**Human blood plasma proteome after SP3 digestion with carboxylate SpeedBeads**

Human blood plasma was digested with SP3 (single-pot, solid-phase-enhanced sample preparation). In this method proteins are captured on the surface of magnetic beads, here carboxylate-coated SpeedBeads, then washed and digested to peptides on the beads. The study compared bead types and bead-to-protein ratios to optimize this digestion for plasma, and the peptides were measured by data-independent acquisition mass spectrometry.

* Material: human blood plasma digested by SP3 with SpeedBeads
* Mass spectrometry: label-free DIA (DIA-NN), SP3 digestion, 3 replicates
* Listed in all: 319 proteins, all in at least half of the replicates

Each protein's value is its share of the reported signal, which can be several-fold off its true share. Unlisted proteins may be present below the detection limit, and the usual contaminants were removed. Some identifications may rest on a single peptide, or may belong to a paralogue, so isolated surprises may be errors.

Albumin (ALB): 420000 ppm; Immunoglobulin gamma-1 heavy chain (P0DOX5): 100000 ppm; Immunoglobulin heavy constant gamma 2 (IGHG2): 56000 ppm; Apolipoprotein A-I (APOA1): 36000 ppm; Alpha-1-antitrypsin (SERPINA1): 31000 ppm; Immunoglobulin heavy constant gamma 3 (IGHG3): 28000 ppm; Haptoglobin (HP): 24000 ppm; Fibrinogen beta chain (FGB): 22000 ppm; Serotransferrin (TF): 21000 ppm; Immunoglobulin heavy constant alpha 1 (IGHA1): 19000 ppm; Fibrinogen gamma chain (FGG): 18000 ppm; Fibrinogen alpha chain (FGA): 15000 ppm; Immunoglobulin kappa constant (IGKC): 12000 ppm; Immunoglobulin heavy constant gamma 4 (IGHG4): 11000 ppm; Complement C3 (C3): 9900 ppm; Alpha-2-macroglobulin (A2M): 8400 ppm; Hemopexin (HPX): 8000 ppm; Apolipoprotein A-II (APOA2): 7000 ppm; Immunoglobulin lambda constant 7 (IGLC7): 6900 ppm.
Transthyretin (TTR): 6700 ppm; Immunoglobulin heavy constant mu (IGHM): 6300 ppm; Immunoglobulin lambda-1 light chain (P0DOX8): 6100 ppm; Immunoglobulin kappa light chain (P0DOX7): 4800 ppm; Alpha-1-acid glycoprotein 1 (ORM1): 4400 ppm; Vitamin D-binding protein (GC): 4000 ppm; Immunoglobulin kappa variable 3-20 (IGKV3-20): 3800 ppm; Immunoglobulin kappa variable 3D-7 (IGKV3D-7): 3600 ppm; Alpha-1-antichymotrypsin (SERPINA3): 3400 ppm; Ceruloplasmin (CP): 2900 ppm; Kininogen-1 (KNG1): 2900 ppm; Immunoglobulin kappa variable 3D-11 (IGKV3D-11/IGKV3-11): 2800 ppm; Apolipoprotein B-100 (APOB): 2800 ppm; Inter-alpha-trypsin inhibitor heavy chain H2 (ITIH2): 2400 ppm; Clusterin (CLU): 2400 ppm; Plasma protease C1 inhibitor (SERPING1): 2300 ppm; Antithrombin-III (SERPINC1): 2200 ppm; Complement factor H (CFH): 2100 ppm; Hemoglobin subunit beta (HBB): 2100 ppm.
Alpha-2-HS-glycoprotein (AHSG): 2000 ppm; Immunoglobulin kappa variable 2-30 (IGKV2-30): 2000 ppm; Complement C4-B (C4B): 2000 ppm; Inter-alpha-trypsin inhibitor heavy chain H4 (ITIH4): 2000 ppm; Apolipoprotein E (APOE): 1900 ppm; Beta-2-glycoprotein 1 (APOH): 1900 ppm; Apolipoprotein C-III (APOC3): 1800 ppm; Immunoglobulin kappa variable 4-1 (IGKV4-1): 1700 ppm; Alpha-1B-glycoprotein (A1BG): 1700 ppm; Fibronectin (FN1): 1700 ppm; Heparin cofactor 2 (SERPIND1): 1600 ppm; Vitronectin (VTN): 1500 ppm; Immunoglobulin heavy variable 3-7 (IGHV3-7): 1400 ppm; Immunoglobulin heavy variable 3-74 (IGHV3-74): 1400 ppm; Hemoglobin subunit alpha (HBA1): 1300 ppm; Apolipoprotein A-IV (APOA4): 1300 ppm; Immunoglobulin heavy variable 3-72 (IGHV3-72): 1300 ppm; Complement factor B (CFB): 1300 ppm; Plasminogen (PLG): 1200 ppm.
Apolipoprotein C-I (APOC1): 1200 ppm; Inter-alpha-trypsin inhibitor heavy chain H1 (ITIH1): 1100 ppm; Immunoglobulin J chain (JCHAIN): 1100 ppm; Complement C1q subcomponent subunit C (C1QC): 1100 ppm; C4b-binding protein alpha chain (C4BPA): 1000 ppm; Serum paraoxonase/arylesterase 1 (PON1): 1000 ppm; Immunoglobulin lambda variable 3-9 (IGLV3-9): 900 ppm; Prothrombin (F2): 860 ppm; Serum amyloid P-component (APCS): 820 ppm; Immunoglobulin heavy variable 6-1 (IGHV6-1): 820 ppm; Gelsolin (GSN): 810 ppm; Angiotensinogen (AGT): 750 ppm; Haptoglobin-related protein (HPR): 740 ppm; Complement component C9 (C9): 730 ppm; Immunoglobulin lambda variable 1-47 (IGLV1-47): 710 ppm; Protein AMBP (AMBP): 700 ppm; Immunoglobulin kappa variable 2-40 (IGKV2-40/IGKV2D-40): 680 ppm; Immunoglobulin kappa variable 3D-20 (IGKV3D-20): 660 ppm; Immunoglobulin lambda variable 7-46 (IGLV7-46): 620 ppm.
Histidine-rich glycoprotein (HRG): 610 ppm; Complement C5 (C5): 590 ppm; Alpha-2-antiplasmin (SERPINF2): 570 ppm; Serum amyloid A-4 protein (SAA4): 520 ppm; Immunoglobulin lambda variable 3-27 (IGLV3-27): 480 ppm; Immunoglobulin heavy variable 4-39 (IGHV4-39): 470 ppm; Immunoglobulin kappa variable 1-39 (IGKV1-39/IGKV1D-39): 460 ppm; Afamin (AFM): 460 ppm; Alpha-1-acid glycoprotein 2 (ORM2): 450 ppm; Immunoglobulin lambda constant 3 (IGLC3): 440 ppm; Immunoglobulin kappa variable 1D-33 (IGKV1D-33/IGKV1-33): 420 ppm; Apolipoprotein D (APOD): 410 ppm; Immunoglobulin kappa variable 1-27 (IGKV1-27): 410 ppm; Apolipoprotein M (APOM): 400 ppm; Plasma kallikrein (KLKB1): 400 ppm; Complement C1s subcomponent (C1S): 390 ppm; Corticosteroid-binding globulin (SERPINA6): 380 ppm; Immunoglobulin heavy variable 3-33 (IGHV3-33): 370 ppm; Complement C4-A (C4A): 370 ppm.
Kallistatin (SERPINA4): 340 ppm; CD5 antigen-like (CD5L): 340 ppm; Zinc-alpha-2-glycoprotein (AZGP1): 330 ppm; Apolipoprotein C-II (APOC2): 320 ppm; Complement C1q subcomponent subunit B (C1QB): 320 ppm; Vitamin K-dependent protein S (PROS1): 300 ppm; Complement C1q subcomponent subunit A (C1QA): 290 ppm; Coagulation factor XII (F12): 290 ppm; Immunoglobulin lambda variable 1-51 (IGLV1-51): 280 ppm; N-acetylmuramoyl-L-alanine amidase (PGLYRP2): 280 ppm; Immunoglobulin kappa variable 2-24 (IGKV2-24): 280 ppm; Immunoglobulin lambda variable 8-61 (IGLV8-61): 260 ppm; Pigment epithelium-derived factor (SERPINF1): 260 ppm; Immunoglobulin alpha-2 heavy chain (P0DOX2): 260 ppm; Immunoglobulin heavy variable 3-49 (IGHV3-49): 260 ppm; Complement C1r subcomponent (C1R): 250 ppm; Apolipoprotein L1 (APOL1): 250 ppm; Complement component C7 (C7): 250 ppm; Immunoglobulin lambda variable 2-8 (IGLV2-8): 240 ppm.
Complement component C8 beta chain (C8B): 230 ppm; Immunoglobulin heavy variable 5-51 (IGHV5-51): 230 ppm; Complement factor I (CFI): 230 ppm; Complement component C8 gamma chain (C8G): 230 ppm; Leucine-rich alpha-2-glycoprotein (LRG1): 220 ppm; Ficolin-3 (FCN3): 220 ppm; Immunoglobulin kappa variable 3D-15 (IGKV3D-15): 220 ppm; Complement component C8 alpha chain (C8A): 220 ppm; Carboxypeptidase N subunit 2 (CPN2): 210 ppm; Immunoglobulin heavy variable 3-64D (IGHV3-64D): 210 ppm; Lumican (LUM): 210 ppm; Retinol-binding protein 4 (RBP4): 210 ppm; Immunoglobulin heavy variable 3-23 (IGHV3-23): 200 ppm; Immunoglobulin delta heavy chain (P0DOX3): 180 ppm; Complement C2 (C2): 180 ppm; Actin, cytoplasmic 1 (ACTB/ACTG1): 180 ppm; Immunoglobulin kappa variable 1D-13 (IGKV1D-13/IGKV1-13): 170 ppm; Immunoglobulin mu heavy chain (P0DOX6): 160 ppm; Thyroxine-binding globulin (SERPINA7): 150 ppm.
C4b-binding protein beta chain (C4BPB): 150 ppm; Inter-alpha-trypsin inhibitor heavy chain H3 (ITIH3): 150 ppm; Complement component C6 (C6): 150 ppm; Immunoglobulin lambda variable 1-40 (IGLV1-40): 140 ppm; Immunoglobulin heavy variable 3-15 (IGHV3-15): 140 ppm; Tetranectin (CLEC3B): 110 ppm; Immunoglobulin lambda variable 2-11 (IGLV2-11): 110 ppm; Platelet basic protein (PPBP): 110 ppm; E3 ubiquitin-protein ligase RNF123 (RNF123): 110 ppm; Complement factor H-related protein 1 (CFHR1): 100 ppm; Coagulation factor X (F10): 100 ppm; Carboxypeptidase N catalytic chain (CPN1): 98 ppm; Galectin-3-binding protein (LGALS3BP): 98 ppm; Immunoglobulin kappa variable 1-5 (IGKV1-5): 93 ppm; Insulin-like growth factor-binding protein complex acid labile subunit (IGFALS): 92 ppm; Carboxypeptidase B2 (CPB2): 91 ppm; Immunoglobulin heavy variable 3-64 (IGHV3-64): 90 ppm; Fibulin-1 (FBLN1): 90 ppm; Attractin (ATRN): 88 ppm.
Factor VII-activating protease (HABP2): 82 ppm; Immunoglobulin heavy variable 5-10-1 (IGHV5-10-1): 82 ppm; Complement C1r subcomponent-like protein (C1RL): 81 ppm; Pregnancy zone protein (PZP): 81 ppm; Probable non-functional immunoglobulin heavy variable 3-38-3 (IGHV3-38-3): 80 ppm; Immunoglobulin lambda variable 2-14 (IGLV2-14): 79 ppm; Plasma serine protease inhibitor (SERPINA5): 78 ppm; Immunoglobulin kappa variable 1-17 (IGKV1-17): 74 ppm; Probable non-functional immunoglobulin heavy variable 3-38 (IGHV3-38): 73 ppm; Selenoprotein P (SELENOP): 72 ppm; Immunoglobulin lambda variable 3-10 (IGLV3-10): 72 ppm; Coagulation factor XIII A chain (F13A1): 70 ppm; Immunoglobulin lambda variable 3-19 (IGLV3-19): 69 ppm; Armadillo repeat-containing X-linked protein 4 (ARMCX4): 69 ppm; Immunoglobulin heavy variable 2-26 (IGHV2-26): 69 ppm; Apolipoprotein C-IV (APOC4): 68 ppm; Lipopolysaccharide-binding protein (LBP): 68 ppm; Immunoglobulin kappa variable 1-16 (IGKV1-16): 66 ppm; Coagulation factor XIII B chain (F13B): 66 ppm.
Phosphatidylinositol-glycan-specific phospholipase D (GPLD1): 65 ppm; Glutathione peroxidase 3 (GPX3): 64 ppm; UDP-glucuronosyltransferase 2B17 (UGT2B17): 61 ppm, detected in 2 of 3; Coagulation factor IX (F9): 61 ppm; Platelet factor 4 (PF4/PF4V1): 59 ppm; Beta-Ala-His dipeptidase (CNDP1): 58 ppm; Sex hormone-binding globulin (SHBG): 57 ppm; Insulin-like growth factor-binding protein 3 (IGFBP3): 56 ppm; Extracellular matrix protein 1 (ECM1): 55 ppm; Phospholipid transfer protein (PLTP): 52 ppm; Fetuin-B (FETUB): 52 ppm; Immunoglobulin kappa joining 1 (IGKJ1): 50 ppm; Immunoglobulin heavy variable 1-3 (IGHV1-3): 49 ppm; Protein S100-A8 (S100A8): 48 ppm; Biotinidase (BTD): 48 ppm; Immunoglobulin kappa variable 1D-16 (IGKV1D-16): 48 ppm; Immunoglobulin heavy variable 1-2 (IGHV1-2): 44 ppm; Immunoglobulin kappa variable 6-21 (IGKV6-21): 40 ppm; IgGFc-binding protein (FCGBP): 40 ppm.
Immunoglobulin kappa variable 2D-29 (IGKV2D-29): 39 ppm; Apolipoprotein(a) (LPA): 39 ppm; Carbonic anhydrase 1 (CA1): 39 ppm; Immunoglobulin kappa variable 1-8 (IGKV1-8): 38 ppm; Coagulation factor XI (F11): 37 ppm; Immunoglobulin lambda variable 4-69 (IGLV4-69): 36 ppm; Hemoglobin subunit delta (HBD): 36 ppm; Immunoglobulin heavy variable 1-69 (IGHV1-69): 35 ppm; Serum paraoxonase/lactonase 3 (PON3): 35 ppm; Cartilage oligomeric matrix protein (COMP): 35 ppm; Cholinesterase (BCHE): 35 ppm; Hepatocyte growth factor activator serine protease (HGFAC): 33 ppm; Adiponectin (ADIPOQ): 33 ppm; von Willebrand factor (VWF): 33 ppm; Immunoglobulin heavy variable 1-46 (IGHV1-46): 32 ppm; Immunoglobulin heavy variable 3-9 (IGHV3-9): 32 ppm; Prenylcysteine oxidase 1 (PCYOX1): 32 ppm; Protein Z-dependent protease inhibitor (SERPINA10): 32 ppm; Immunoglobulin lambda variable 6-57 (IGLV6-57): 31 ppm.
Vitamin K-dependent protein C (PROC): 31 ppm; Ficolin-2 (FCN2): 31 ppm; Immunoglobulin heavy variable 1-18 (IGHV1-18): 31 ppm; Vitamin K-dependent protein Z (PROZ): 30 ppm; Transforming growth factor-beta-induced protein ig-h3 (TGFBI): 29 ppm; UDP-glucose 4-epimerase (GALE): 29 ppm; Phosphatidylcholine-sterol acyltransferase (LCAT): 29 ppm; Apolipoprotein F (APOF): 28 ppm; Coagulation factor V (F5): 28 ppm; Immunoglobulin heavy variable 4-28 (IGHV4-28): 28 ppm, detected in 2 of 3; Monocyte differentiation antigen CD14 (CD14): 27 ppm; Complement factor H-related protein 4 (CFHR4): 27 ppm; Cholesteryl ester transfer protein (CETP): 26 ppm; Immunoglobulin lambda variable 9-49 (IGLV9-49): 26 ppm; Immunoglobulin heavy variable 3-73 (IGHV3-73): 26 ppm; Immunoglobulin kappa variable 6D-21 (IGKV6D-21): 26 ppm; Probable non-functional immunoglobulin heavy variable 3-35 (IGHV3-35): 25 ppm; Mannan-binding lectin serine protease 1 (MASP1): 25 ppm; Mannose-binding protein C (MBL2): 25 ppm.
Protein S100-A9 (S100A9): 25 ppm; Serum amyloid A-1 protein (SAA1): 24 ppm; Proteoglycan 4 (PRG4): 24 ppm; Immunoglobulin lambda variable 2-18 (IGLV2-18): 23 ppm; 2-hydroxyacylsphingosine 1-beta-galactosyltransferase (UGT8): 23 ppm; Vinculin (VCL): 23 ppm; Cystatin-C (CST3): 22 ppm; Immunoglobulin lambda variable 7-43 (IGLV7-43): 21 ppm; Lysozyme C (LYZ): 20 ppm; CD44 antigen (CD44): 19 ppm; Sulfhydryl oxidase 1 (QSOX1): 19 ppm; Complement factor D (CFD): 18 ppm; Platelet glycoprotein Ib alpha chain (GP1BA): 16 ppm; Cadherin-5 (CDH5): 16 ppm; Polymeric immunoglobulin receptor (PIGR): 14 ppm; Immunoglobulin kappa variable 1D-8 (IGKV1D-8): 14 ppm; Ethanolamine kinase 2 (ETNK2): 14 ppm; Immunoglobulin heavy variable 4-4 (IGHV4-4): 14 ppm; Mannan-binding lectin serine protease 2 (MASP2): 13 ppm.
Transferrin receptor protein 1 (TFRC): 13 ppm; EGF-containing fibulin-like extracellular matrix protein 1 (EFEMP1): 13 ppm; Immunoglobulin kappa variable 1D-17 (IGKV1D-17): 13 ppm; Poliovirus receptor (PVR): 12 ppm, detected in 2 of 3; Thrombospondin-1 (THBS1): 12 ppm; AT-rich interactive domain-containing protein 5B (ARID5B): 11 ppm; Hepatocyte growth factor-like protein (MST1): 10 ppm; Peroxiredoxin-2 (PRDX2): 10 ppm; Secreted phosphoprotein 24 (SPP2): 10 ppm; Lysosome-associated membrane glycoprotein 2 (LAMP2): 10 ppm; Interleukin-1 receptor accessory protein (IL1RAP): 9.9 ppm; Immunoglobulin lambda-like polypeptide 1 (IGLL1): 9.5 ppm; Plexin domain-containing protein 2 (PLXDC2): 9.2 ppm; Peptidase inhibitor 16 (PI16): 9.2 ppm, detected in 2 of 3; Cartilage acidic protein 1 (CRTAC1): 8.8 ppm; L-selectin (SELL): 8.7 ppm; Lymphatic vessel endothelial hyaluronic acid receptor 1 (LYVE1): 8.7 ppm; Complement factor H-related protein 5 (CFHR5): 8.6 ppm; Prostaglandin-H2 D-isomerase (PTGDS): 7.7 ppm.
Tenascin-X (TNXB): 7.6 ppm; Multimerin-2 (MMRN2): 7.4 ppm; Gamma-glutamyl hydrolase (GGH): 7.1 ppm, detected in 2 of 3; Immunoglobulin lambda variable 5-39 (IGLV5-39): 7.1 ppm; Tropomyosin alpha-4 chain (TPM4): 7 ppm; Plastin-2 (LCP1): 6.9 ppm; Immunoglobulin heavy variable 1-69D (IGHV1-69D): 6.8 ppm; C-reactive protein (CRP): 6 ppm; HLA class I histocompatibility antigen, A alpha chain (HLA-A): 5.8 ppm; Vasorin (VASN): 5.7 ppm; Mannosyl-oligosaccharide 1,2-alpha-mannosidase IA (MAN1A1): 5.7 ppm; Inhibin beta C chain (INHBC): 5.6 ppm; Immunoglobulin lambda variable 1-36 (IGLV1-36): 5.5 ppm; Xaa-Pro dipeptidase (PEPD): 5.4 ppm; Filamin-A (FLNA): 5.4 ppm; Dopamine beta-hydroxylase (DBH): 5.3 ppm; Coagulation factor VII (F7): 5 ppm; Talin-1 (TLN1): 4.9 ppm; Neural cell adhesion molecule L1-like protein (CHL1): 4.8 ppm.
Noelin (OLFM1): 4.8 ppm; Dipeptidyl peptidase 4 (DPP4): 4.7 ppm, detected in 2 of 3; Immunoglobulin heavy variable 3-30 (IGHV3-30/IGHV3-30-5): 4.4 ppm; Immunoglobulin heavy constant delta (IGHD): 4.2 ppm; Collectin-10 (COLEC10): 4.2 ppm; Platelet-activating factor acetylhydrolase (PLA2G7): 4.1 ppm; Basement membrane-specific heparan sulfate proteoglycan core protein (HSPG2): 3.9 ppm, detected in 2 of 3; Integrin alpha-IIb (ITGA2B): 3.7 ppm; Glyceraldehyde-3-phosphate dehydrogenase (GAPDH): 3.4 ppm; Vascular cell adhesion protein 1 (VCAM1): 3.4 ppm; Carbonic anhydrase 2 (CA2): 3.3 ppm, detected in 2 of 3; Neural cell adhesion molecule 1 (NCAM1): 3 ppm; 14-3-3 protein zeta/delta (YWHAZ): 3 ppm, detected in 2 of 3; Extracellular superoxide dismutase [Cu-Zn] (SOD3): 3 ppm; Immunoglobulin heavy variable 3-13 (IGHV3-13): 3 ppm, detected in 2 of 3; Endothelial protein C receptor (PROCR): 2.9 ppm; Multiple inositol polyphosphate phosphatase 1 (MINPP1): 2.9 ppm, detected in 2 of 3; Profilin-1 (PFN1): 2.8 ppm, detected in 2 of 3; Immunoglobulin lambda variable 3-21 (IGLV3-21): 2.7 ppm.
L-lactate dehydrogenase B chain (LDHB): 2.7 ppm, detected in 2 of 3; Endoplasmic reticulum chaperone BiP (HSPA5): 2.6 ppm, detected in 2 of 3; Di-N-acetylchitobiase (CTBS): 2.6 ppm, detected in 2 of 3; Cell surface glycoprotein MUC18 (MCAM): 2.4 ppm; Receptor-type tyrosine-protein phosphatase eta (PTPRJ): 2 ppm; Low affinity immunoglobulin gamma Fc region receptor III-A (FCGR3A): 1.5 ppm; Tubulin alpha-1B chain (TUBA1B/TUBA1C/TUBA1A): 1.5 ppm, detected in 2 of 3; Immunoglobulin heavy variable 1-8 (IGHV1-8): 1.5 ppm, detected in 2 of 3; Immunoglobulin heavy variable 2-5 (IGHV2-5): 1.3 ppm, detected in 2 of 3; ADAMTS-like protein 4 (ADAMTSL4): 1.1 ppm; A disintegrin and metalloproteinase with thrombospondin motifs 13 (ADAMTS13): 0.93 ppm; Fermitin family homolog 3 (FERMT3): 0.68 ppm, detected in 2 of 3; Moesin (MSN): 0.52 ppm, detected in 2 of 3; Collagen alpha-3(VI) chain (COL6A3): 0.48 ppm, detected in 2 of 3; Out at first protein homolog (OAF): 0.24 ppm.

The list is led by albumin, immunoglobulin heavy and light chains, apolipoprotein A-I, alpha-1-antitrypsin, haptoglobin, transferrin and the three fibrinogen chains, the classic high-abundance proteins of undepleted plasma. Albumin and the immunoglobulins dominate the signal, so lower-abundance plasma proteins such as complement C9, complement C1r and coagulation factor XIII B fall far down the list. The values are each protein's share of the total signal intensity, not absolute amounts. Hemoglobin beta is detected, which usually reflects a small amount of red-cell lysis during blood handling.